# cDNA FLJ61158 highly similar to ADP-ribosylation factor-like protein 8B (B4DQT8), Homo sapiens

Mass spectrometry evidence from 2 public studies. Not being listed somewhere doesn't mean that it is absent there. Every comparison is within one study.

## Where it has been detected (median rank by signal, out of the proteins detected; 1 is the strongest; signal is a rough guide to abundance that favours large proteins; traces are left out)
gingival fibroblasts (Homo sapiens with Human alphaherpesvirus 1) | #790 of 5200 (1 study)

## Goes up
day 12 of HC3X differentiation vs day 0 undifferentiated, in human induced pluripotent stem cells undergoing hepatogenic differentiation: 3.6x (n=4)
day 20 of HC3X differentiation vs day 0 undifferentiated, in human induced pluripotent stem cells undergoing hepatogenic differentiation: 3.7x (n=4)